**prc (Periplasmic tail-specific protease) in Pseudomonas aeruginosa**

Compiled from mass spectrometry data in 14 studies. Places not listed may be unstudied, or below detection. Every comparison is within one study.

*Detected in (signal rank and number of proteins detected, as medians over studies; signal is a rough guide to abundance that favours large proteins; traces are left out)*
- cultured cells (Pseudomonas aeruginosa with Pseudomonas phage WCHPA-P1); no. 210 of 3400 (1 study)
- cultured cells (Pseudomonas aeruginosa with Pseudomonas phage phiKZ); no. 470 of 3000 (2 studies, 360 to 590)
- cultured cells; no. 690 of 2800 (11 studies, middle half 340 to 740)
- intracellular in epithelial cells (Pseudomonas aeruginosa with Homo sapiens); no. 1400 of 4200 (1 study)

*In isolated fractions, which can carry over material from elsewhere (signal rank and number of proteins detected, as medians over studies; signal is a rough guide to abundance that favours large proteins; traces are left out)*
- cultured cells, cell surface; no. 69 of 930 (1 study)

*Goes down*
- aztreonam (4 h) vs untreated 4 h control, in Pseudomonas aeruginosa clinical isolate LESB58 grown in cation-adjusted Mueller-Hinton broth: 2.5x (n=4)
- carbenicillin (4 h) vs untreated 4 h control, in Pseudomonas aeruginosa clinical isolate LESB58 grown in cation-adjusted Mueller-Hinton broth: 1.8x (n=4)
- piperacillin (4 h) vs untreated 4 h control, in Pseudomonas aeruginosa clinical isolate LESB58 grown in cation-adjusted Mueller-Hinton broth: 3.1x (n=4)
- carbenicillin (4 h) vs untreated 4 h control, in Pseudomonas aeruginosa clinical isolate LESlike1 grown in cation-adjusted Mueller-Hinton broth: 1.5x (n=4)